**Dimethylglycine dehydrogenase, mitochondrial (DMGDH) in Homo sapiens**

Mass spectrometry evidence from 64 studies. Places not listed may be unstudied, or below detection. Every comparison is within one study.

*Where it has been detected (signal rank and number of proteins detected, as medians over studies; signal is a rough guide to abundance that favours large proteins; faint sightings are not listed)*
• kidney tubulointerstitium | rank 120 of 6800 (1 study)
• kidney tubules | rank 120 of 5000 (1 study)
• kidney cortex | rank 170 of 4600 (2 studies, 130 to 210)
• hepatocytes | rank 160 of 3500 (7 studies, 120 to 370)
• primary hepatocytes | rank 180 of 4900 (3 studies, 180 to 340)
• liver | rank 270 of 4700 (20 studies, middle half 230 to 340)
• hepatocyte spheroids | rank 240 of 3200 (3 studies, 220 to 600)
• kidney | rank 310 of 2700 (10 studies, middle half 210 to 440)
• tubulointerstitium | rank 220 of 1300 (1 study)
• metastatic pancreatic ductal adenocarcinoma tumor | rank 1100 of 7000 (1 study)
• liver spheroids | rank 1200 of 5900 (1 study)
• subcutaneous adipose tissue | rank 1700 of 3900 (1 study)
• HepaRG cells | rank 1300 of 2300 (2 studies, 1100 to 1500)
• liver metastasis | rank 2800 of 7000 (1 study)
• heart left ventricle | rank 3000 of 5500 (1 study)
• HEK293 cells | rank 5100 of 8700 (1 study)

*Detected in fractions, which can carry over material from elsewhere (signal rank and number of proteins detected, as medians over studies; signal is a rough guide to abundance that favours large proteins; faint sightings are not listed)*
• liver, low-speed pellet | rank 160 of 3600 (1 study)
• liver, mitochondria | rank 88 of 480 (1 study)
• blood serum, depleted of abundant proteins | rank 180 of 1200 (1 study)
• kidney tubulointerstitium, extracellular matrix-enriched fraction | rank 360 of 1500 (1 study)
• liver, RIPA-soluble fraction | rank 460 of 2200 (1 study)
• glomerulus, cellular fraction | rank 530 of 2300 (1 study)
• liver, microsomes | rank 1100 of 3800 (1 study)

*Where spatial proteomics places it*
• mitochondrion | NCI-H2009 cells, liver, SGBS adipocytes

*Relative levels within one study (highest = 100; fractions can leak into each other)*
• hepatocytes 100, Kupffer cells 4

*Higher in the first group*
• hepatocellular carcinoma vs intrahepatic cholangiocarcinoma on normal liver — fresh-frozen tumour tissue from patients with liver or bile duct cancers — 9.8-fold (n=6)

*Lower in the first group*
• day 4 vs day 0 of neuronal differentiation — H9 human embryonic stem cells differentiating into induced neurons by NGN2 induction — 1.6-fold (n=2)
• day 6 vs day 0 of neuronal differentiation — H9 human embryonic stem cells differentiating into induced neurons by NGN2 induction — 1.8-fold (n=2)
• 1000 nM PTN vs untreated — human iPSC-derived microglia-like cells — 1.6-fold (n=4)
• diabetic kidney disease vs non-diseased kidney — formalin-fixed paraffin-embedded kidney explant tissue from humans — 1.9-fold (n=5)
• hepatocellular carcinoma tumor vs adjacent non-tumor tissue — liver tissue from patients with hepatocellular carcinoma — 6.2-fold (n=124)
• hepatocellular carcinoma tumor vs matched adjacent non-tumor tissue — liver tissue of hepatocellular carcinoma patients — 12-fold (n=8)
• lymphocyte-rich hepatocellular carcinoma vs adjacent normal tissue — formalin-fixed paraffin-embedded liver tissue from patients with hepatocellular carcinoma — 2.1-fold (n=13)
• hepatocellular carcinoma tumor vs adjacent non-tumorous liver — immune cell-depleted cell pellets (tumor, hepatocyte and stromal cells) from liver tissue of patients with hepatocellular carcinoma — 3.1-fold (n=29)
• severe alcohol-related hepatitis vs healthy liver — RIPA-soluble protein fraction of human liver tissue — 4.1-fold (n=11)
• alcohol-related cirrhosis vs healthy liver — RIPA-soluble protein fraction of human liver tissue — 1.8-fold (n=11)
• severe alcohol-related hepatitis vs alcohol-related cirrhosis — RIPA-soluble protein fraction of human liver tissue — 2.2-fold (n=12)
• severe alcohol-related hepatitis vs healthy liver — RIPA-insoluble protein fraction of human liver tissue — 6.3-fold (n=11)
• squamous cell carcinoma vs adenocarcinoma — early-stage non-small cell lung cancer tumours — 1.6-fold (n=32)
• large cell neuroendocrine carcinoma vs adenocarcinoma — early-stage non-small cell lung cancer tumours — 1.6-fold (n=10)
• RMC-7977 (168 h) vs DMSO — human PANC-1 pancreatic cancer cells — 2.4-fold (n=3)

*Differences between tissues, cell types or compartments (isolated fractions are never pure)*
• primary adipocytes vs stromal vascular fraction — Homo sapiens — 2.9-fold higher (n=7)
• liver sinusoidal endothelial cells vs hepatocytes — Homo sapiens — quantified only in Hepatocytes (n=3)